**Proteome of wild-type rat PC12 cells [1-370 of 1852]**

PC12 cells come from a rat adrenal pheochromocytoma and are a common model of neuron-like, catecholamine-producing cells. Total cell lysates of wild-type cells were profiled by label-free mass spectrometry as the reference for knockout lines lacking the autophagy gene Atg5 or the SNARE gene Vamp7.

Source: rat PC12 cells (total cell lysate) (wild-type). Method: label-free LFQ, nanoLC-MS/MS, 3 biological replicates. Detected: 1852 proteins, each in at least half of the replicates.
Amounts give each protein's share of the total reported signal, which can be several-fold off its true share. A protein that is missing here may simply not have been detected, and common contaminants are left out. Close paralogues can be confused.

| gene name | accession | name | abundance (ppm) |
| --- | --- | --- | --- |
| Ldha | P04642 | L-lactate dehydrogenase A chain | 46000 |
| Pkm | P11980 | Pyruvate kinase PKM | 37000 |
| Actg1 | P63259 | Actin, cytoplasmic 2 | 33000 |
| Th | P04177 | Tyrosine 3-monooxygenase | 32000 |
| Hsp90ab1 | P34058 | Heat shock protein HSP 90-beta | 31000 |
| Aldoa | P05065 | Fructose-bisphosphate aldolase A | 26000 |
| Pgk1 | P16617 | Phosphoglycerate kinase 1 | 24000 |
| Eef1a1 | P62630 | Elongation factor 1-alpha 1 | 23000 |
| Hspa8 | P63018 | Heat shock cognate 71 kDa protein | 21000 |
| Gstm1 | P04905 | Glutathione S-transferase Mu 1 | 19000 |
| Tuba1b | Q6P9V9 | Tubulin alpha-1B chain | 17000 |
| Tubb4b | Q6P9T8 | Tubulin beta-4B chain | 16000 |
| Gapdh | P04797 | Glyceraldehyde-3-phosphate dehydrogenase | 14000 |
| Tkt | P50137 | Transketolase | 10000 |
| Fasn | P12785 | Fatty acid synthase | 10000 |
| Eno1 | P04764 | Alpha-enolase | 10000 |
| Tpi1 | P48500 | Triosephosphate isomerase | 9700 |
| Ddc | P14173 | Aromatic-L-amino-acid decarboxylase | 9500 |
| Dpysl2 | P47942 | Dihydropyrimidinase-related protein 2 | 9300 |
| Ppia | P10111 | Peptidyl-prolyl cis-trans isomerase A | 9300 |
| Dpysl3 | Q62952 | Dihydropyrimidinase-related protein 3 | 9200 |
| Cltc | P11442 | Clathrin heavy chain 1 | 9000 |
| Mdh1 | O88989 | Malate dehydrogenase, cytoplasmic | 9000 |
| Pebp1 | P31044 | Phosphatidylethanolamine-binding protein 1 | 8200 |
| Eef2 | P05197 | Elongation factor 2 | 7500 |
| Uchl1 | Q00981 | Ubiquitin carboxyl-terminal hydrolase isozyme L1 | 7500 |
| Hsp90aa1 | P82995 | Heat shock protein HSP 90-alpha | 7500 |
| Arhgdia | Q5XI73 | Rho GDP-dissociation inhibitor 1 | 7400 |
| Sod1 | P07632 | Superoxide dismutase [Cu-Zn] | 7400 |
| Dync1h1 | P38650 | Cytoplasmic dynein 1 heavy chain 1 | 6900 |
| Ywhaz | P63102 | 14-3-3 protein zeta/delta | 6900 |
| Pgam1 | P25113 | Phosphoglycerate mutase 1 | 6200 |
| Map1b | P15205 | Microtubule-associated protein 1B | 6100 |
| Gpi | Q6P6V0 | Glucose-6-phosphate isomerase | 6000 |
| Nme2 | P19804 | Nucleoside diphosphate kinase B | 6000 |
| Akr1b1 | P07943 | Aldo-keto reductase family 1 member B1 | 5600 |
| Anxa2 | Q07936 | Annexin A2 | 5600 |
| Actc1/Acta1/Actg2/… | P68035 | Actin, alpha cardiac muscle 1 | 5400 |
| Fabp5 | P55053 | Fatty acid-binding protein 5 | 5200 |
| Myh9 | Q62812 | Myosin-9 | 5200 |
| Gstp1 | P04906 | Glutathione S-transferase P | 4900 |
| Cfl1 | P45592 | Cofilin-1 | 4700 |
| Tubb5 | P69897 | Tubulin beta-5 chain | 4500 |
| Acly | P16638 | ATP-citrate synthase | 4400 |
| Cbr1 | P47727 | Carbonyl reductase [NADPH] 1 | 3700 |
| Hmgb1 | P63159 | High mobility group protein B1 | 3700 |
| Hint1 | P62959 | Adenosine 5'-monophosphoramidase HINT1 | 3600 |
| Ran | P62828 | GTP-binding nuclear protein Ran | 3600 |
| Actn1 | Q9Z1P2 | Alpha-actinin-1 | 3400 |
| Vat1 | Q3MIE4 | Synaptic vesicle membrane protein VAT-1 homolog | 3300 |
| Eno2 | P07323 | Gamma-enolase | 3300 |
| Msn | O35763 | Moesin | 3300 |
| Eef1g | Q68FR6 | Elongation factor 1-gamma | 3200 |
| Uba1 | Q5U300 | Ubiquitin-like modifier-activating enzyme 1 | 3100 |
| Prdx1 | Q63716 | Peroxiredoxin-1 | 3000 |
| Pfn1 | P62963 | Profilin-1 | 2900 |
| Hspa4 | O88600 | Heat shock 70 kDa protein 4 | 2900 |
| Uba52/Rps27a/Ubb/… | P62986 | Ubiquitin-ribosomal protein eL40 fusion protein | 2900 |
| Prdx2 | P35704 | Peroxiredoxin-2 | 2900 |
| Arf1/Arf3 | P84079 | ADP-ribosylation factor 1 | 2800 |
| Idh1 | P41562 | Isocitrate dehydrogenase [NADP] cytoplasmic | 2800 |
| Krt18 | Q5BJY9 | Keratin, type I cytoskeletal 18 | 2800 |
| Tagln2 | Q5XFX0 | Transgelin-2 | 2700 |
| Fdps | P05369 | Farnesyl pyrophosphate synthase | 2700 |
| Eif4a2 | Q5RKI1 | Eukaryotic initiation factor 4A-II | 2700 |
| Acat2 | Q5XI22 | Acetyl-CoA acetyltransferase, cytosolic | 2600 |
| Gdi1 | P50398 | Rab GDP dissociation inhibitor alpha | 2500 |
| Ywhab | P35213 | 14-3-3 protein beta/alpha | 2400 |
| Wdr1 | Q5RKI0 | WD repeat-containing protein 1 | 2400 |
| Krt8 | Q10758 | Keratin, type II cytoskeletal 8 | 2400 |
| Ahcy | P10760 | Adenosylhomocysteinase | 2400 |
| Stip1 | O35814 | Stress-induced-phosphoprotein 1 | 2300 |
| Ywhah | P68511 | 14-3-3 protein eta | 2300 |
| Eef1a2 | P62632 | Elongation factor 1-alpha 2 | 2300 |
| Hmgb2 | P52925 | High mobility group protein B2 | 2100 |
| Taldo1 | Q9EQS0 | Transaldolase | 2100 |
| Got1 | P13221 | Aspartate aminotransferase, cytoplasmic | 2000 |
| Cct3 | Q6P502 | T-complex protein 1 subunit gamma | 2000 |
| Atic | O35567 | Bifunctional purine biosynthesis protein ATIC | 2000 |
| Hnrnpk | P61980 | Heterogeneous nuclear ribonucleoprotein K | 2000 |
| Vcp | P46462 | Transitional endoplasmic reticulum ATPase | 2000 |
| Sptan1 | P16086 | Spectrin alpha chain, non-erythrocytic 1 | 1900 |
| Pfkl | P30835 | ATP-dependent 6-phosphofructokinase, liver type | 1900 |
| Anxa5 | P14668 | Annexin A5 | 1900 |
| Chgb | O35314 | Secretogranin-1 | 1900 |
| Eif5a | Q3T1J1 | Eukaryotic translation initiation factor 5A-1 | 1800 |
| Cct2 | Q5XIM9 | T-complex protein 1 subunit beta | 1800 |
| Nedd4 | Q62940 | E3 ubiquitin-protein ligase NEDD4 | 1700 |
| Eef1d | Q68FR9 | Elongation factor 1-delta | 1700 |
| Ptma | P06302 | Prothymosin alpha | 1700 |
| Fscn1 | P85845 | Fascin | 1700 |
| Gdi2 | P50399 | Rab GDP dissociation inhibitor beta | 1600 |
| Apex1 | P43138 | DNA repair nuclease/redox regulator APEX1 | 1600 |
| Csrp1 | P47875 | Cysteine and glycine-rich protein 1 | 1600 |
| Cand1 | P97536 | Cullin-associated NEDD8-dissociated protein 1 | 1600 |
| Atp6v1b2 | P62815 | V-type proton ATPase subunit B, brain isoform | 1600 |
| Pafah1b3 | O35263 | Platelet-activating factor acetylhydrolase IB subunit alpha1 | 1500 |
| Prdx6 | O35244 | Peroxiredoxin-6 | 1500 |
| Set | Q63945 | Protein SET | 1500 |
| Pfkp | P47860 | ATP-dependent 6-phosphofructokinase, platelet type | 1500 |
| Ywhae | P62260 | 14-3-3 protein epsilon | 1500 |
| Nsfl1c | O35987 | NSFL1 cofactor p47 | 1500 |
| Cct4 | Q7TPB1 | T-complex protein 1 subunit delta | 1500 |
| Clic1 | Q6MG61 | Chloride intracellular channel protein 1 | 1500 |
| Pygb | P53534 | Glycogen phosphorylase, brain form | 1500 |
| Vars1 | Q04462 | Valine--tRNA ligase | 1500 |
| Myh10 | Q9JLT0 | Myosin-10 | 1500 |
| Rps3 | P62909 | Small ribosomal subunit protein uS3 | 1500 |
| Prph | P21807 | Peripherin | 1500 |
| Scg2 | P10362 | Secretogranin-2 | 1500 |
| Ddt | P80254 | D-dopachrome decarboxylase | 1400 |
| Snd1 | Q66X93 | Staphylococcal nuclease domain-containing protein 1 | 1400 |
| Dars1 | P15178 | Aspartate--tRNA ligase, cytoplasmic | 1400 |
| Tcp1 | P28480 | T-complex protein 1 subunit alpha | 1400 |
| Anxa6 | P48037 | Annexin A6 | 1400 |
| Ptgr1 | P97584 | Prostaglandin reductase 1 | 1400 |
| Tpm4 | P09495 | Tropomyosin alpha-4 chain | 1400 |
| Glod4 | Q5I0D1 | Glyoxalase domain-containing protein 4 | 1300 |
| Hprt1 | P27605 | Hypoxanthine-guanine phosphoribosyltransferase | 1300 |
| Prdx5 | Q9R063 | Peroxiredoxin-5, mitochondrial | 1300 |
| Rpsa | P38983 | Small ribosomal subunit protein uS2 | 1300 |
| Dstn | Q7M0E3 | Destrin | 1300 |
| Cct5 | Q68FQ0 | T-complex protein 1 subunit epsilon | 1300 |
| Sub1 | Q63396 | Activated RNA polymerase II transcriptional coactivator p15 | 1300 |
| Vwa5a | Q75WE7 | von Willebrand factor A domain-containing protein 5A | 1300 |
| H4c2 | P62804 | Histone H4 | 1300 |
| Wars1 | Q6P7B0 | Tryptophan--tRNA ligase, cytoplasmic | 1200 |
| Cstb | P01041 | Cystatin-B | 1200 |
| Rars1 | P40329 | Arginine--tRNA ligase, cytoplasmic | 1200 |
| Map4 | Q5M7W5 | Microtubule-associated protein 4 | 1200 |
| Psme1 | Q63797 | Proteasome activator complex subunit 1 | 1200 |
| Txnl1 | Q920J4 | Thioredoxin-like protein 1 | 1200 |
| Ncl | P13383 | Nucleolin | 1200 |
| Txn | P11232 | Thioredoxin | 1200 |
| Sars1 | Q6P799 | Serine--tRNA ligase, cytoplasmic | 1200 |
| Mif | P30904 | Macrophage migration inhibitory factor | 1100 |
| Hdlbp | Q9Z1A6 | Vigilin | 1100 |
| Qdpr | P11348 | Dihydropteridine reductase | 1100 |
| Nisch | Q4G017 | Nischarin | 1100 |
| Gsn | Q68FP1 | Gelsolin | 1100 |
| Tubb2b | Q3KRE8 | Tubulin beta-2B chain | 1100 |
| Ywhag | P61983 | 14-3-3 protein gamma | 1100 |
| Psmd2 | Q4FZT9 | 26S proteasome non-ATPase regulatory subunit 2 | 1100 |
| Anp32a | P49911 | Acidic leucine-rich nuclear phosphoprotein 32 family member A | 1100 |
| Hspb1 | P42930 | Heat shock protein beta-1 | 1100 |
| Isoc1 | Q6I7R3 | Isochorismatase domain-containing protein 1 | 1100 |
| Ywhaq | P68255 | 14-3-3 protein theta | 1100 |
| Aprt | P36972 | Adenine phosphoribosyltransferase | 1100 |
| Psma7 | P48004 | Proteasome subunit alpha type-7 | 1000 |
| Eif3a | Q1JU68 | Eukaryotic translation initiation factor 3 subunit A | 1000 |
| Gpd1 | O35077 | Glycerol-3-phosphate dehydrogenase [NAD(+)], cytoplasmic | 990 |
| Pnp | P85973 | Purine nucleoside phosphorylase | 980 |
| Lta4h | P30349 | Leukotriene A-4 hydrolase | 980 |
| Dnm1 | P21575 | Dynamin-1 | 980 |
| Psma1 | P18420 | Proteasome subunit alpha type-1 | 970 |
| Pafah1b1 | P63004 | Platelet-activating factor acetylhydrolase IB subunit alpha | 970 |
| Atp6v1e1 | Q6PCU2 | V-type proton ATPase subunit E 1 | 960 |
| Rack1 | P63245 | Small ribosomal subunit protein RACK1 | 960 |
| Rpl4 | P50878 | Large ribosomal subunit protein uL4 | 950 |
| Gsto1 | Q9Z339 | Glutathione S-transferase omega-1 | 950 |
| Vcl | P85972 | Vinculin | 940 |
| Actn4 | Q9QXQ0 | Alpha-actinin-4 | 930 |
| Aars1 | P50475 | Alanine--tRNA ligase, cytoplasmic | 930 |
| Capn1 | P97571 | Calpain-1 catalytic subunit | 930 |
| Cacybp | Q6AYK6 | Calcyclin-binding protein | 910 |
| Ube2n | Q9EQX9 | Ubiquitin-conjugating enzyme E2 N | 900 |
| Thop1 | P24155 | Thimet oligopeptidase | 900 |
| Camk2d | P15791 | Calcium/calmodulin-dependent protein kinase type II subunit delta | 890 |
| Eif2s1 | P68101 | Eukaryotic translation initiation factor 2 subunit 1 | 890 |
| Pabpc1 | Q9EPH8 | Polyadenylate-binding protein 1 | 880 |
| G6pdx | P05370 | Glucose-6-phosphate 1-dehydrogenase | 870 |
| Asns | P49088 | Asparagine synthetase [glutamine-hydrolyzing] | 870 |
| Mthfd1 | P27653 | C-1-tetrahydrofolate synthase, cytoplasmic | 860 |
| Tpm3 | Q63610 | Tropomyosin alpha-3 chain | 860 |
| Dpp3 | O55096 | Dipeptidyl peptidase 3 | 860 |
| Gsta4 | P14942 | Glutathione S-transferase alpha-4 | 860 |
| H2bc1 | Q00715 | Histone H2B type 1 | 850 |
| Psma6 | P60901 | Proteasome subunit alpha type-6 | 850 |
| Rps9 | P29314 | Small ribosomal subunit protein uS4 | 840 |
| Hsph1 | Q66HA8 | Heat shock protein 105 kDa | 840 |
| Arpc2 | P85970 | Actin-related protein 2/3 complex subunit 2 | 830 |
| Park7 | O88767 | Parkinson disease protein 7 homolog | 830 |
| Fkbp1a | Q62658 | Peptidyl-prolyl cis-trans isomerase FKBP1A | 830 |
| Acaca | P11497 | Acetyl-CoA carboxylase 1 | 830 |
| Cndp2 | Q6Q0N1 | Cytosolic non-specific dipeptidase | 820 |
| Eml2 | Q6P6T4 | Echinoderm microtubule-associated protein-like 2 | 820 |
| Eif3b | Q4G061 | Eukaryotic translation initiation factor 3 subunit B | 800 |
| Mapk3 | P21708 | Mitogen-activated protein kinase 3 | 790 |
| Rps8 | P62243 | Small ribosomal subunit protein eS8 | 790 |
| Dnm1l | O35303 | Dynamin-1-like protein | 780 |
| Rnh1 | P29315 | Ribonuclease inhibitor | 770 |
| Rhoa | P61589 | Transforming protein RhoA | 770 |
| Otub1 | B2RYG6 | Ubiquitin thioesterase OTUB1 | 770 |
| Pa2g4 | Q6AYD3 | Proliferation-associated protein 2G4 | 770 |
| Npm1 | P13084 | Nucleophosmin | 760 |
| Akr1a1 | P51635 | Aldo-keto reductase family 1 member A1 | 760 |
| Rtcb | Q6AYT3 | RNA-splicing ligase RtcB homolog | 750 |
| Ddx1 | Q641Y8 | ATP-dependent RNA helicase DDX1 | 750 |
| Impact | Q5GFD9 | Protein IMPACT | 740 |
| Rps2 | P27952 | Small ribosomal subunit protein uS5 | 740 |
| Tpt1 | P63029 | Translationally-controlled tumor protein | 740 |
| Aldh9a1 | Q9JLJ3 | 4-trimethylaminobutyraldehyde dehydrogenase | 730 |
| Ap1b1 | P52303 | AP-1 complex subunit beta-1 | 720 |
| Gstm5 | Q9Z1B2 | Glutathione S-transferase Mu 5 | 720 |
| Septin2 | Q91Y81 | Septin-2 | 720 |
| Sae1 | Q6AXQ0 | SUMO-activating enzyme subunit 1 | 720 |
| Capn2 | Q07009 | Calpain-2 catalytic subunit | 710 |
| Tubb3 | Q4QRB4 | Tubulin beta-3 chain | 710 |
| Sumo2 | P61959 | Small ubiquitin-related modifier 2 | 710 |
| St13 | P50503 | Hsc70-interacting protein | 710 |
| Kif5b | Q2PQA9 | Kinesin-1 heavy chain | 710 |
| Rps3a | P49242 | Small ribosomal subunit protein eS1 | 700 |
| Copb1 | P23514 | Coatomer subunit beta | 700 |
| Rac1 | Q6RUV5 | Ras-related C3 botulinum toxin substrate 1 | 700 |
| Rnpep | O09175 | Aminopeptidase B | 690 |
| Rps16 | P62250 | Small ribosomal subunit protein uS9 | 690 |
| Crmp1 | Q62950 | Dihydropyrimidinase-related protein 1 | 690 |
| Rlc-a | P13832 | Myosin regulatory light chain RLC-A | 690 |
| Adk | Q64640 | Adenosine kinase | 690 |
| Psmd11 | F1LMZ8 | 26S proteasome non-ATPase regulatory subunit 11 | 690 |
| Mvd | Q62967 | Diphosphomevalonate decarboxylase | 680 |
| Pafah1b2 | O35264 | Platelet-activating factor acetylhydrolase IB subunit alpha2 | 680 |
| Psma3 | P18422 | Proteasome subunit alpha type-3 | 680 |
| Vps26a | Q6AY86 | Vacuolar protein sorting-associated protein 26A | 670 |
| Actr2 | Q5M7U6 | Actin-related protein 2 | 670 |
| Eif3c | B5DFC8 | Eukaryotic translation initiation factor 3 subunit C | 660 |
| Rpl7a | P62425 | Large ribosomal subunit protein eL8 | 660 |
| Pfkm | P47858 | ATP-dependent 6-phosphofructokinase, muscle type | 660 |
| Hdgf | Q8VHK7 | Hepatoma-derived growth factor | 650 |
| Farsa | Q505J8 | Phenylalanine--tRNA ligase alpha subunit | 650 |
| Rplp0 | P19945 | Large ribosomal subunit protein uL10 | 650 |
| Hnrnpm | Q62826 | Heterogeneous nuclear ribonucleoprotein M | 650 |
| Kars1 | Q5XIM7 | Lysine--tRNA ligase | 640 |
| Anxa4 | P55260 | Annexin A4 | 640 |
| Ampd3 | O09178 | AMP deaminase 3 | 640 |
| Eif2s3/Eif2s3y | P81795 | Eukaryotic translation initiation factor 2 subunit 3, X-linked | 640 |
| Psme2 | Q63798 | Proteasome activator complex subunit 2 | 640 |
| Rps4x | P62703 | Small ribosomal subunit protein eS4 | 630 |
| Actr3 | Q4V7C7 | Actin-related protein 3 | 620 |
| Pgm1 | P38652 | Phosphoglucomutase-1 | 620 |
| Cttn | Q66HL2 | Src substrate cortactin | 620 |
| Ppid | Q6DGG0 | Peptidyl-prolyl cis-trans isomerase D | 620 |
| Abhd14b | Q6DGG1 | Putative protein-lysine deacylase ABHD14B | 610 |
| Atp6v1c1 | Q5FVI6 | V-type proton ATPase subunit C 1 | 610 |
| Asl | P20673 | Argininosuccinate lyase | 610 |
| Psmb1 | P18421 | Proteasome subunit beta type-1 | 610 |
| Ola1 | A0JPJ7 | Obg-like ATPase 1 | 610 |
| Xpo1 | Q80U96 | Exportin-1 | 610 |
| Psmc2 | Q63347 | 26S proteasome regulatory subunit 7 | 600 |
| Pcmt1 | P22062 | Protein-L-isoaspartate(D-aspartate) O-methyltransferase | 600 |
| Rpl18 | P12001 | Large ribosomal subunit protein eL18 | 600 |
| Gmps | Q4V7C6 | GMP synthase [glutamine-hydrolyzing] | 600 |
| Kpnb1 | P52296 | Importin subunit beta-1 | 590 |
| Septin7 | Q9WVC0 | Septin-7 | 590 |
| Psmc5 | P62198 | 26S proteasome regulatory subunit 8 | 590 |
| Mycn | Q63379 | N-myc proto-oncogene protein | 590 |
| H2ac18 | P02262 | Histone H2A type 1 | 590 |
| Map2k1 | Q01986 | Dual specificity mitogen-activated protein kinase kinase 1 | 580 |
| Pak2 | Q64303 | Serine/threonine-protein kinase PAK 2 | 580 |
| Psma4 | P21670 | Proteasome subunit alpha type-4 | 580 |
| Anp32e | Q5XIE0 | Acidic leucine-rich nuclear phosphoprotein 32 family member E | 580 |
| Ddb1 | Q9ESW0 | DNA damage-binding protein 1 | 580 |
| Rps13 | P62278 | Small ribosomal subunit protein uS15 | 580 |
| Nsf | Q9QUL6 | Vesicle-fusing ATPase | 580 |
| Rpl5 | P09895 | Large ribosomal subunit protein uL18 | 570 |
| Ppp1r7 | Q5HZV9 | Protein phosphatase 1 regulatory subunit 7 | 570 |
| Impa1 | P97697 | Inositol monophosphatase 1 | 570 |
| Ppp2cb | P62716 | Serine/threonine-protein phosphatase 2A catalytic subunit beta isoform | 560 |
| Txnrd1 | O89049 | Thioredoxin reductase 1, cytoplasmic | 560 |
| Hspa5 | P06761 | Endoplasmic reticulum chaperone BiP | 560 |
| Psma5 | P34064 | Proteasome subunit alpha type-5 | 560 |
| Khsrp | Q99PF5 | Far upstream element-binding protein 2 | 560 |
| Tpd52l2 | Q6PCT3 | Tumor protein D54 | 560 |
| Rps18 | P62271 | Small ribosomal subunit protein uS13 | 560 |
| Ptbp1 | Q00438 | Polypyrimidine tract-binding protein 1 | 560 |
| Prmt1 | Q63009 | Protein arginine N-methyltransferase 1 | 560 |
| Ddx39b | Q63413 | Spliceosome RNA helicase Ddx39b | 550 |
| Rps25 | P62853 | Small ribosomal subunit protein eS25 | 550 |
| Mapt | P19332 | Microtubule-associated protein tau | 550 |
| Rpl27 | P61354 | Large ribosomal subunit protein eL27 | 550 |
| Pdlim5 | Q62920 | PDZ and LIM domain protein 5 | 540 |
| Blmh | P70645 | Bleomycin hydrolase | 540 |
| Nudc | Q63525 | Nuclear migration protein nudC | 540 |
| Clip2 | O55156 | CAP-Gly domain-containing linker protein 2 | 540 |
| Rpl17 | P24049 | Large ribosomal subunit protein uL22 | 530 |
| Eif3e | Q641X8 | Eukaryotic translation initiation factor 3 subunit E | 530 |
| Lap3 | Q68FS4 | Cytosol aminopeptidase | 530 |
| Pgd | P85968 | 6-phosphogluconate dehydrogenase, decarboxylating | 530 |
| Arcn1 | Q66H80 | Coatomer subunit delta | 520 |
| Rpl7 | P05426 | Large ribosomal subunit protein uL30 | 520 |
| Prdx4 | Q9Z0V5 | Peroxiredoxin-4 | 520 |
| Psmc1 | P62193 | 26S proteasome regulatory subunit 4 | 520 |
| H1-4 | P15865 | Histone H1.4 | 520 |
| Aco1 | Q63270 | Cytoplasmic aconitate hydratase | 520 |
| Pfn2 | Q9EPC6 | Profilin-2 | 510 |
| Me1 | P13697 | NADP-dependent malic enzyme | 510 |
| Echdc1 | Q6AYG5 | Ethylmalonyl-CoA decarboxylase | 510 |
| Nampt | Q80Z29 | Nicotinamide phosphoribosyltransferase | 510 |
| Rpl6 | P21533 | Large ribosomal subunit protein eL6 | 500 |
| Hk1 | P05708 | Hexokinase-1 | 500 |
| Vps29 | B2RZ78 | Vacuolar protein sorting-associated protein 29 | 500 |
| Rps19 | P17074 | Small ribosomal subunit protein eS19 | 500 |
| Copb2 | O35142 | Coatomer subunit beta' | 500 |
| Etf1 | Q5U2Q7 | Eukaryotic peptide chain release factor subunit 1 | 500 |
| Acy1a | Q6AYS7 | Aminoacylase-1A | 500 |
| Ezr | P31977 | Ezrin | 500 |
| Psmb3 | P40112 | Proteasome subunit beta type-3 | 490 |
| Psmd1 | O88761 | 26S proteasome non-ATPase regulatory subunit 1 | 490 |
| Lgals1 | P11762 | Galectin-1 | 490 |
| Ube2v2 | Q7M767 | Ubiquitin-conjugating enzyme E2 variant 2 | 490 |
| Psma2 | P17220 | Proteasome subunit alpha type-2 | 480 |
| Eif4h | Q5XI72 | Eukaryotic translation initiation factor 4H | 480 |
| Rpl13 | P41123 | Large ribosomal subunit protein eL13 | 480 |
| Rps15a | P62246 | Small ribosomal subunit protein uS8 | 480 |
| Arpc1b | O88656 | Actin-related protein 2/3 complex subunit 1B | 470 |
| Eif3i | B0BNA7 | Eukaryotic translation initiation factor 3 subunit I | 470 |
| Tbca | Q6PEC1 | Tubulin-specific chaperone A | 470 |
| Mat2a | P18298 | S-adenosylmethionine synthase isoform type-2 | 470 |
| Rab11b | O35509 | Ras-related protein Rab-11B | 460 |
| Dync1i2 | Q62871 | Cytoplasmic dynein 1 intermediate chain 2 | 460 |
| Sec31a | Q9Z2Q1 | Protein transport protein Sec31A | 460 |
| Psmc4 | Q63570 | 26S proteasome regulatory subunit 6B | 460 |
| Ap2b1 | P62944 | AP-2 complex subunit beta | 460 |
| Anp32b | Q9EST6 | Acidic leucine-rich nuclear phosphoprotein 32 family member B | 450 |
| Gars1 | Q5I0G4 | Glycine--tRNA ligase | 450 |
| Rps14 | P13471 | Small ribosomal subunit protein uS11 | 450 |
| Glo1 | Q6P7Q4 | Lactoylglutathione lyase | 450 |
| Nap1l4 | Q5U2Z3 | Nucleosome assembly protein 1-like 4 | 450 |
| Rpl3 | P21531 | Large ribosomal subunit protein uL3 | 440 |
| Rpl10a | P62907 | Large ribosomal subunit protein uL1 | 440 |
| Psmc3 | Q63569 | 26S proteasome regulatory subunit 6A | 440 |
| Cap1 | Q08163 | Adenylyl cyclase-associated protein 1 | 440 |
| Tpp2 | Q64560 | Tripeptidyl-peptidase 2 | 430 |
| Psmd13 | B0BN93 | 26S proteasome non-ATPase regulatory subunit 13 | 430 |
| Carhsp1 | Q9WU49 | Calcium-regulated heat stable protein 1 | 420 |
| Fubp1 | Q32PX7 | Far upstream element-binding protein 1 | 420 |
| Qars1 | Q66H61 | Glutamine--tRNA ligase | 420 |
| Cryl1 | Q811X6 | Lambda-crystallin homolog | 420 |
| Dync1li2 | Q62698 | Cytoplasmic dynein 1 light intermediate chain 2 | 410 |
| Rpl12 | P23358 | Large ribosomal subunit protein uL11 | 410 |
| Rps6 | P62755 | Small ribosomal subunit protein eS6 | 400 |
| Prps2 | P09330 | Ribose-phosphate pyrophosphokinase 2 | 400 |
| Yars1 | Q4KM49 | Tyrosine--tRNA ligase, cytoplasmic | 400 |
| Twf1 | Q5RJR2 | Twinfilin-1 | 400 |
| Ide | P35559 | Insulin-degrading enzyme | 400 |
| Comt | P22734 | Catechol O-methyltransferase | 400 |
| Acp1 | P41498 | Low molecular weight phosphotyrosine protein phosphatase | 390 |
| Glrx3 | Q9JLZ1 | Glutaredoxin-3 | 390 |
| Nme1 | Q05982 | Nucleoside diphosphate kinase A | 390 |
| Ppme1 | Q4FZT2 | Protein phosphatase methylesterase 1 | 390 |
| Arl3 | P37996 | ADP-ribosylation factor-like protein 3 | 390 |
| Rps20 | P60868 | Small ribosomal subunit protein uS10 | 390 |
| Isyna1 | Q6AYK3 | Inositol-3-phosphate synthase 1 | 390 |
| Ppm1g | F1LNI5 | Protein phosphatase 1G | 380 |
| Impdh2 | E9PU28 | Inosine-5'-monophosphate dehydrogenase 2 | 380 |
| Pcna | P04961 | Proliferating cell nuclear antigen | 380 |
| Dpysl5 | Q9JHU0 | Dihydropyrimidinase-related protein 5 | 380 |
| Csnk2a1 | P19139 | Casein kinase II subunit alpha | 380 |
| Capza1 | B2GUZ5 | F-actin-capping protein subunit alpha-1 | 380 |
| Parp1 | P27008 | Poly [ADP-ribose] polymerase 1 | 380 |
| Rpl23a | P62752 | Large ribosomal subunit protein uL23 | 380 |
| Ruvbl1 | P60123 | RuvB-like 1 | 370 |
| Mri1 | Q5HZE4 | Methylthioribose-1-phosphate isomerase | 370 |
| Rps28 | P62859 | Small ribosomal subunit protein eS28 | 370 |
| Ppp2r2a | P36876 | Serine/threonine-protein phosphatase 2A 55 kDa regulatory subunit B alpha isoform | 370 |
| Rps7 | P62083 | Small ribosomal subunit protein eS7 | 370 |
| Tars1 | Q5XHY5 | Threonine--tRNA ligase 1, cytoplasmic | 370 |
| Adh5 | P12711 | Alcohol dehydrogenase class-3 | 370 |
| Aldoc | P09117 | Fructose-bisphosphate aldolase C | 370 |
| Ybx1 | P62961 | Y-box-binding protein 1 | 360 |

Glycolytic enzymes, actin, tubulins and Hsp90 dominate, as in most cultured cell lines. Tyrosine hydroxylase and aromatic-L-amino-acid decarboxylase are among the most abundant proteins, reflecting the catecholamine-synthesizing identity of the line. Neuronal markers such as UCHL1, MAP1B, gamma-enolase and CRMP proteins are also prominent. The study describes two biological replicates of the total proteome, each run three times, so the replicates here may partly be technical repeats of fewer independent samples.